## Homo sapiens KAT6A (Histone acetyltransferase KAT6A) [Q92794]

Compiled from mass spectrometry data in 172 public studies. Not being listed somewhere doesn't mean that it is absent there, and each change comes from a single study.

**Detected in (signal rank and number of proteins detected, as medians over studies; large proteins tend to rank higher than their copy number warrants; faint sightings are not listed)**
- urinary bladder: rank 440 of 1600 (1 study)
- alveolar type 2 epithelial cells: rank 610 of 2600 (1 study)
- D283 Med cells: rank 1400 of 9600 (1 study)
- transplanted colon organoids: rank 1500 of 6700 (1 study)
- HEK293 Flp-In cells: rank 1800 of 8400 (1 study)
- KBM-7 cells: rank 1900 of 7500 (1 study)
- RC-K8 cells: rank 2200 of 7800 (1 study)
- mammary xenograft tumor (Homo sapiens with Mus musculus): rank 2400 of 8100 (1 study)
- Flp-In T-REx 293 cells: rank 2500 of 8300 (1 study)
- NALM-6 cells: rank 2600 of 8100 (1 study)
- CD4+ T cells: rank 2600 of 7700 (1 study)
- iPSC-derived neurons: rank 2800 of 7400 (2 studies, 960 to 4700)
- CD34+ hematopoietic stem/progenitor cells: rank 2800 of 7000 (1 study)
- hCMEC/D3 cells: rank 2600 of 5500 (2 studies, 240 to 4900)
- LS180 cells: rank 3600 of 11000 (1 study)
- TEX cells: rank 2900 of 6800 (1 study)
- memory T cells: rank 2700 of 5500 (1 study)
- MEL202 R625G-DEG cells: rank 3200 of 7900 (1 study)
- Merkel cell carcinoma xenograft tumor (Homo sapiens with Mus musculus): rank 3800 of 11000 (1 study)
- OVCAR-8 cells: rank 3000 of 6600 (1 study)
- OCI-Ly1 cells: rank 3300 of 7900 (1 study)
- naive T cells: rank 2800 of 5400 (1 study)
- prostate cancer organoids: rank 3200 of 7100 (1 study)
- MOLT-4 cells: rank 2900 of 5600 (2 studies, 2400 to 3400)
- JJN-3 cells: rank 3600 of 8400 (1 study)
- Flp-In 293 cells: rank 3400 of 7700 (1 study)
- NCI-H929 cells: rank 3700 of 8500 (1 study)
- white matter: rank 3400 of 6900 (1 study)
- SK-MEL-28 cells: rank 4200 of 11000 (1 study)
- 293T cells: rank 3600 of 7600 (1 study)
- 22Rv1 cells: rank 3500 of 7300 (1 study)
- 293T cells (Homo sapiens with Severe acute respiratory syndrome coronavirus 2): rank 3600 of 7600 (1 study)
- MAST109 cells: rank 3900 of 8700 (1 study)
- KCNR cells: rank 3900 of 8700 (1 study)
- A549 cells (Homo sapiens with Influenza A virus): rank 3900 of 8600 (1 study)
- mesenchymal stem cells: rank 3500 of 6900 (2 studies, 3200 to 3900)
- HT-1080 cells: rank 3900 of 8500 (2 studies, 3500 to 4400)
- Huh7 cells (Homo sapiens with Severe acute respiratory syndrome coronavirus 2): rank 3700 of 7600 (1 study)
- HL-60 cells: rank 3300 of 5900 (1 study)
- blastocyst: rank 3300 of 5800 (1 study)
- N/TERT-1 keratinocytes: rank 3600 of 6900 (1 study)
- T-ALL cells: rank 3800 of 7500 (1 study)
- KYSE-270 cells: rank 4000 of 8300 (1 study)
- fibroblasts (Homo sapiens with Human betaherpesvirus 5): rank 3600 of 6900 (1 study)
- cultured breast cell line: rank 3700 of 6900 (1 study)
- K562 cells: rank 3900 of 7400 (6 studies, 660 to 4900)
- Mast97 cells: rank 4200 of 8700 (1 study)
- HEK293 cells: rank 4100 of 7900 (16 studies, middle half 3500 to 4900)
- Calu-3 cells: rank 4100 of 7400 (1 study)
- peripheral blood mononuclear cells: rank 3800 of 6300 (1 study)
- HEK293T cells: rank 4100 of 7300 (16 studies, middle half 3600 to 4800)
- Hs 578T cells: rank 3700 of 5500 (1 study)
- MDA-MB-468 cells: rank 5200 of 11000 (1 study)
- HCT116 cells: rank 4700 of 9000 (3 studies, 1400 to 5400)
- 1321N1 cells: rank 5200 of 11000 (1 study)
- RKO cells: rank 4100 of 6600 (4 studies, 3400 to 4700)
- T-REx-293 cells: rank 4900 of 8900 (1 study)
- QBI-293 cells: rank 4300 of 7000 (1 study)
- Calu-3 cells (Homo sapiens with Severe acute respiratory syndrome coronavirus 2): rank 4400 of 7400 (1 study)
- H460 cells: rank 4200 of 6500 (1 study)
- SH-SY5Y cells: rank 5000 of 9400 (3 studies, 3900 to 5500)
- iPSC-derived cardiac cells: rank 4300 of 6800 (1 study)
- LM2 cells: rank 4400 of 7100 (1 study)
- MM.1S cells: rank 4800 of 8300 (1 study)
- MCF7 cells: rank 4800 of 7800 (5 studies, 2200 to 5500)
- iPSC-derived neural cells: rank 4900 of 8300 (1 study)
- skin tumor: rank 4400 of 6500 (1 study)
- Jurkat cells: rank 4800 of 7700 (5 studies, 1400 to 6000)
- BT-549 cells: rank 4700 of 7500 (1 study)
- LPS141 cells: rank 5000 of 8200 (1 study)
- MelJuSo cells: rank 4500 of 6700 (1 study)
- patient-derived tumoroids: rank 4500 of 6600 (1 study)
- U937 cells: rank 4700 of 7300 (1 study)
- embryoid bodies: rank 5400 of 9500 (1 study)
- MDA-MB-231 cells: rank 5400 of 9300 (3 studies, 2300 to 5600)
- Caco-2 cells (Homo sapiens with Severe acute respiratory syndrome coronavirus 2): rank 4800 of 7400 (1 study)
- fibroblasts: rank 4900 of 7600 (1 study)
- LP-1 cells: rank 5100 of 8100 (1 study)
- Caco-2 cells: rank 4800 of 7400 (1 study)
- HAP1 cells: rank 5100 of 8100 (4 studies, 4200 to 6000)
- induced pluripotent stem cells: rank 5600 of 9600 (1 study)
- MFM223 and MDA-MB-231 cells: rank 4700 of 6900 (1 study)
- induced neurons: rank 5000 of 7800 (2 studies, 3800 to 6300)
- giant cell tumor of bone cells: rank 4800 of 7000 (1 study)
- NCI-H660 cells: rank 5600 of 9500 (1 study)
- VCaP cells: rank 4900 of 7100 (1 study)
- prostate cancer cells: rank 5700 of 9600 (1 study)
- LNCaP cells: rank 5000 of 7600 (2 studies, 4000 to 6100)
- WM239A cells: rank 4900 of 7100 (1 study)
- SK-MEL-147 cells: rank 5200 of 8000 (1 study)
- A375 cells: rank 5500 of 9000 (1 study)
- BT-20 cells: rank 5300 of 8100 (1 study)
- NCI-H1568 cells: rank 5000 of 7200 (1 study)
- SU.86.86 cells: rank 5200 of 7900 (1 study)
- HepG2 cells: rank 5500 of 8200 (3 studies, 4800 to 5500)
- iPSC-derived neuronal cells: rank 5300 of 7600 (1 study)
- SEM cells: rank 5500 of 8100 (1 study)
- OPM-2 cells: rank 5500 of 8100 (1 study)
- IMR-90 cells: rank 5600 of 8500 (1 study)
- SW480 cells: rank 5500 of 7900 (1 study)
- SW620 cells: rank 5500 of 7900 (1 study)
- SK-MEL-2 cells: rank 5600 of 8000 (1 study)
- COR-L24 cells: rank 5800 of 8500 (1 study)
- lymphoma cell lines: rank 6100 of 9100 (1 study)
- iPSC-derived cardiomyocytes: rank 7300 of 11000 (1 study)

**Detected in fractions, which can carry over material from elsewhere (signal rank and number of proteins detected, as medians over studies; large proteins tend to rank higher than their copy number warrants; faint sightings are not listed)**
- Huh7 cells, nucleus: rank 530 of 4200 (1 study)
- HEK293 cells, chromatin: rank 1300 of 4500 (1 study)

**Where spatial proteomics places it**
- nucleus: NCI-H1568 cells, NCI-H1975 cells, NCI-H2009 cells, NCI-H727 cells, HEK293 cells, iNeurons
- nucleus, including nucleolus: HCC827 cells, MCF7 cells, NCI-H322 cells, U251 cells

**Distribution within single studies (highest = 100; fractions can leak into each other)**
- HCC1954 cells 100, HCC1569 cells 96, BT-549 cells 96, HCC1187 cells 88, down to HCC70 cells 41
- HCC1599 cells 100, SUM185PE cells 68, BT-549 cells 67, MDA-MB-453 cells 63, down to HCC2157 cells 41
- KYSE-270 cells 100, SU.86.86 cells 48, COR-L24 cells 41, TT cells 5
- fractions of neural stem cells: nucleus 100, whole 34, cytosol 15

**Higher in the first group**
- cultured human cells (FamC set); Torin plus CK2 inhibitor vs Torin alone: 1.4× (n=4)
- embryoid bodies differentiated from human H9 embryonic stem cells vs human H9 embryonic stem cells; embryoid body differentiation vs undifferentiated stem cells: 1.3× (n=3)
- human HEK293T cells; chronic heat stress 39 °C for 1 day vs 37 °C, wild type: 1.6× (n=3)
- human HEK293T cells; cPDS vs untreated: 1.7× (n=5)
- human HT-1080 cells; NCGC-6782 (1 µM, 24 h) vs DMSO: 1.6× (n=4)
- H9 human embryonic stem cells differentiating into induced neurons by NGN2 induction; day 1 vs day 0 of neuronal differentiation: 1.8× (n=2)
- H9 human embryonic stem cells differentiating into induced neurons by NGN2 induction; day 2 vs day 0 of neuronal differentiation: 2.1× (n=2)
- H9 human embryonic stem cells differentiating into induced neurons by NGN2 induction; day 4 vs day 0 of neuronal differentiation: 1.9× (n=2)
- H9 human embryonic stem cells differentiating into induced neurons by NGN2 induction; day 6 vs day 0 of neuronal differentiation: 1.8× (n=2); this study has 3 more such comparisons
- human iPSC-derived cells carrying doxycycline-inducible NGN2, cultured feeder-free; day 7 of neuronal induction vs undifferentiated iPSCs: 1.9× (n=3)
- human iPSC-derived cells carrying doxycycline-inducible NGN2, cultured feeder-free; day 14 of neuronal induction vs undifferentiated iPSCs: 1.8× (n=3)
- human KOLF2.1J iPSCs differentiated into neurons in culture; day 3 of neuronal differentiation vs undifferentiated iPSCs: 3.3× (n=5)
- human KOLF2.1J iPSCs differentiated into neurons in culture; day 7 of neuronal differentiation vs undifferentiated iPSCs: 2.2× (n=5)
- human NGN3-inducible iPSC-derived neurons (NGN3m line) differentiated in culture; day 5 vs day 3 of doxycycline-induced NGN3 differentiation: 1.7× (n=3)
- early-stage non-small cell lung cancer tumours; large cell neuroendocrine carcinoma vs adenocarcinoma: 1.4× (n=10)
- human MDA-MB-231 triple-negative breast cancer cells; radioresistant vs parental (radiosensitive): 2.4× (n=3)
- human WERI-RB1 retinoblastoma cells; etoposide-resistant WERI-ETOR vs parental WERI-RB1: 3.2× (n=5)

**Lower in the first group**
- human A375 melanoma cells; riboflavin-deficient vs 1 µM riboflavin medium, 144 h: 1.5× (n=5)
- primary B cells isolated from human peripheral blood and cultured; EBV infection (4 days) vs uninfected: 2.1× (n=3)
- primary B cells isolated from human peripheral blood and cultured; EBV infection (7 days) vs uninfected: 2.3× (n=3)
- primary B cells isolated from human peripheral blood and cultured; EBV infection (14 days) vs uninfected: 2.4× (n=3)
- primary B cells isolated from human peripheral blood and cultured; EBV infection (28 days) vs uninfected: 2.6× (n=3)
- human EW-7 Ewing sarcoma cells with doxycycline-inducible EWSR1-FLI1 shRNA; doxycycline-induced EWSR1-FLI1 knockdown vs untreated: 2.2× (n=3)
- NP-40-insoluble fraction of human IMR90 lung fibroblasts; replicative senescent vs proliferative: 1.7× (n=4)
- NP-40-insoluble fraction of human IMR90 lung fibroblasts; replicative senescent vs proliferative, both ATP-supplemented: 1.9× (n=4)
- immortalized human KM155C25 skeletal muscle satellite cells; differentiation day 4 (96 h) vs proliferating myoblasts (day -1): 1.4× (n=3)
- human MDA-MB-231 breast cancer cells; palbociclib (7 days) vs DMSO, in serum-containing medium: 1.3× (n=2)
- human ReNcell neural stem cells differentiated into neurons; day 8 vs day 0 of neuronal induction, 2D culture: 1.4× (n=2)
- human ReNcell neural stem cells differentiated into neurons; day 18 vs day 0 of neuronal induction, 2D culture: 1.8× (n=2)
- human SH-SY5Y neuroblastoma cells; differentiation for 10 days vs undifferentiated, wild type: 1.8× (n=3)
- human THP-1 monocytic cells; 40 nM bis-HTE-dd-cGAMP for 18 h vs untreated: 1.5× (n=4)

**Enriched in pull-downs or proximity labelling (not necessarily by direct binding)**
- anti-FLAG pull-downs from human HEK293 cells stably expressing FLAG-HA-tagged proteins; KAT6A wild-type pull-down vs GFP alone: 25× (n=2)
- anti-FLAG pull-downs from human HEK293 cells stably expressing FLAG-HA-tagged proteins; KAT6A WH1 KQ-AA mutant pull-down vs GFP alone: 19× (n=3)
- human HEK293T cells, nucleus proximity-labeling samples; BmTyr with Cu labeling vs untransfected: 3.7× (n=3)
- streptavidin pull-downs of biotinylated proteins from human HEK293T cells; C-terminal BirA-PAX3-FOXO1 proximity labelling vs BirA alone: quantified only in C-BirA PAX3-FOXO1 (n=4)
- anti-GFP chromatin pull-downs from human HEK293T cells with doxycycline-induced GFP-tagged protein; ZBTB11-GFP pull-down vs GFP alone: quantified only in ZBTB11-GFP (n=2)
- lysates of interferon-treated, differentiated HBV-replicating HepG2H1.3 cells, pulled down with streptavidin beads; double-stranded DNA oligomer 033 pull-down vs beads only: quantified only in dsDNA 033 (n=4)
- His6-tagged bait pull-downs on m-IMAC columns from human MCF-7 cell lysate; His6-Max pull-down vs His6-GFP control pull-down: 4.7× (n=3, technical repeats)

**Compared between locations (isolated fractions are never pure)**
- Homo sapiens CD4+ T cells; nucleus vs cytosol, resting cells: 9× higher (n=3)
- Homo sapiens foreskin fibroblasts; nuclear vs cytoplasmic fraction, mock-infected: quantified only in Nucleus mock (n=3)
- human neural stem cells; nucleus vs whole cell input: 2.9× higher (n=4)
- human neural stem cells; nucleus vs cytosol: 6.5× higher (n=4)

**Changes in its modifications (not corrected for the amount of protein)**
- K1101 acetylation (Q92794): human HAP1 cells; MS-275 (3 µM, 24 h) vs untreated: 1.6× higher (n=3)
- K1101 acetylation (Q92794): human HAP1 cells; HDAC3 knockout with catalytically inactive HDAC3 vs wild type: 1.6× higher (n=3)
- K350 acetylation (Q92794): human HAP1 cells; MS-275 (3 µM, 24 h) vs untreated: 2.1× higher (n=3)
- K350 acetylation (Q92794): human HAP1 cells; HDAC2 knockout with catalytically inactive HDAC2 vs wild type: 2× higher (n=3)
- K350 acetylation (Q92794): human JJN3 multiple myeloma cells; KANSL2 knockout vs wild type: 1.4× higher (n=4)
- K355 acetylation (Q92794): human HAP1 cells; MS-275 (3 µM, 24 h) vs untreated: 1.9× higher (n=3)
- K355 acetylation (Q92794): human HAP1 cells; HDAC2 knockout with catalytically inactive HDAC2 vs wild type: 1.9× higher (n=3)
- K355 acetylation (Q92794): human JJN3 multiple myeloma cells; KANSL2 knockout vs wild type: 1.5× higher (n=4)
- K90 acetylation (Q92794): human HAP1 cells; MS-275 (3 µM, 24 h) vs untreated: 1.6× higher (n=3)
- S1001 phosphorylation (Q92794): human BL-2 Burkitt lymphoma cells; 30 min anti-IgM stimulation vs unstimulated, both with DMSO solvent: 1.8× lower (n=2)
- S1089 phosphorylation (Q92794): human cardiac myocytes (HCM) in culture; 10% serum (10 min) vs untreated: 10× higher (n=4)
- S1089 phosphorylation (Q92794): human DLD-1 cells; 10% serum (10 min) vs untreated: 7.2× higher (n=4)
- S1089 phosphorylation (Q92794): human MDA-MB-231 breast cancer cells; 500 nM HSND80 (24 h) vs DMSO: 2.6× higher (n=4)
- S1089 phosphorylation (Q92794): human MIA PaCa-2 cells; 10% serum (10 min) vs untreated: 3.9× higher (n=4)
- S1089 phosphorylation (Q92794): human ML-1 cells; 10% serum (10 min) vs untreated: 12× higher (n=4)
- S1089 phosphorylation (Q92794): human RPE1 epithelial cells; DYRK1B-SFB overexpression (doxycycline, 36 h) vs DYRK1B control line: 1.5× higher (n=2)
- S1089 phosphorylation (Q92794): human RPE-1 retinal pigment epithelial cells; DYRK1A(WT)-SFB overexpression vs parental: 2.1× lower (n=4)
- S1089 phosphorylation (Q92794): human RPE-1 retinal pigment epithelial cells; kinase-dead DYRK1A(K188R)-SFB vs wild-type DYRK1A-SFB overexpression: 2.1× higher (n=4)
- S1090 phosphorylation (Q92794): human SU-DHL-4 cells; additional 10% serum (10 min) vs untreated: 4.1× higher (n=4)
- S1104 phosphorylation (Q92794): human BL-2 Burkitt lymphoma cells; 30 min anti-IgM stimulation vs unstimulated, both with DMSO solvent: 2.1× higher (n=2)
- S1113 phosphorylation (Q92794): human MDA-MB-231 breast cancer cells; 500 nM HSND80 (24 h) vs DMSO: 1.8× higher (n=4)
- S1113 phosphorylation (Q92794): human SW-480 colorectal adenocarcinoma cells; LB-100 (4 µM, 12 h) vs untreated: 1.5× lower (n=4)
- S1136 phosphorylation (Q92794): human HaCaT cells; 10% serum (10 min) vs untreated: 4.9× lower (n=4)
- S420 phosphorylation (Q92794): human BL-2 Burkitt lymphoma cells; 30 min anti-IgM stimulation vs unstimulated, both with DMSO solvent: 4.7× lower (n=2)
- S420 phosphorylation (Q92794): human HCT116 cells; Salmonella infection (30 min) vs uninfected: 3.1× lower (n=3)
- S420 phosphorylation (Q92794): human HCT116 cells; Salmonella infection (2 h) vs uninfected: 2.1× lower (n=3)
- S420 phosphorylation (Q92794): human PANC-1 pancreatic carcinoma cells; vvDD-IL2 vaccinia virus infection vs mock: 1.7× lower (n=4)
- S448 phosphorylation (Q92794): human SU-DHL-4 cells; additional 10% serum (10 min) vs untreated: 31× higher (n=4)
- S473 phosphorylation (Q92794): human RPE-1 retinal pigment epithelial cells; kinase-dead DYRK1A(K188R)-SFB vs wild-type DYRK1A-SFB overexpression: 1.7× higher (n=4)
- S812 phosphorylation (Q92794): human pancreatic ductal adenocarcinoma cells; copanlisib plus subasumstat (24 h) vs vehicle control (24 h): 2.7× lower (n=3)
- S812 phosphorylation (Q92794): human pluripotent stem cells differentiating into cerebral organoids; 4 days vs 0 min of differentiation: 1.4× lower (n=4)
- S812 phosphorylation (Q92794): human pluripotent stem cells differentiating into cerebral organoids; 8 days vs 0 min of differentiation: 1.7× lower (n=4)
- S941 phosphorylation (Q92794): human A549 cells; HBSS starvation (1 h) vs fed DMEM: 2.1× higher (n=6)
- S941 phosphorylation (Q92794): human BL-2 Burkitt lymphoma cells; 30 min anti-IgM stimulation vs unstimulated, both with DMSO solvent: 1.7× higher (n=2)
- S941 phosphorylation (Q92794): human BT-474 cells; 10% serum (10 min) vs untreated: 6.4× higher (n=4)
- S941 phosphorylation (Q92794): human cardiac myocytes (HCM) in culture; 10% serum (10 min) vs untreated: 3.5× higher (n=4)
- S941 phosphorylation (Q92794): human DLD-1 cells; 10% serum (10 min) vs untreated: 8.1× higher (n=4)
- S941 phosphorylation (Q92794): human HaCaT cells; 10% serum (10 min) vs untreated: 13× higher (n=4)
- S941 phosphorylation (Q92794): human HepG2 cells; 10% serum (10 min) vs untreated: 3.1× higher (n=4)
- S941 phosphorylation (Q92794): human ML-1 cells; 10% serum (10 min) vs untreated: 2.6× higher (n=4)
- S941 phosphorylation (Q92794): human PANC-1 pancreatic carcinoma cells; vvDD-IL2 vaccinia virus infection vs mock: 1.4× higher (n=4)
- S941 phosphorylation (Q92794): human SU-DHL-4 cells; additional 10% serum (10 min) vs untreated: 1.9× higher (n=4)
- S941 phosphorylation (Q92794): human WM239a melanoma cells stably expressing BRAF V600E; trametinib (1 µM, 2 h) vs DMSO: 3.3× lower (n=4)
- S954 phosphorylation (Q92794): human NCI-H358 lung cancer cells; MRTX1257 (24 h) vs DMSO: 1.4× lower (n=4)
- S954 phosphorylation (Q92794): human OVCAR5 ovarian cancer cells; cisplatin for 24 h vs untreated, V5 control cells: 5.6× lower (n=4)
- S954 phosphorylation (Q92794): human OVCAR5 ovarian cancer cells; cisplatin for 24 h vs untreated, V5-CT45 cells: 3× lower (n=4)
- S974 phosphorylation (Q92794): human BL-2 Burkitt lymphoma cells; 30 min anti-IgM stimulation vs unstimulated, both with DMSO solvent: 3.6× higher (n=2)
- S974 phosphorylation (Q92794): human NCI-H358 lung cancer cells; MRTX1257 (24 h) vs DMSO: 2.3× lower (n=4)
- T1144 phosphorylation (Q92794): human BL-2 Burkitt lymphoma cells; 30 min anti-IgM stimulation vs unstimulated, both with DMSO solvent: 1.8× lower (n=2)
- T1144 phosphorylation (Q92794): human pluripotent stem cells differentiating into cerebral organoids; 4 days vs 0 min of differentiation: 1.3× lower (n=4)
- T1144 phosphorylation (Q92794): human pluripotent stem cells differentiating into cerebral organoids; 8 days vs 0 min of differentiation: 1.4× lower (n=4)
- T369 phosphorylation (Q92794): human cardiac myocytes (HCM) in culture; 10% serum (10 min) vs untreated: 3.8× higher (n=4)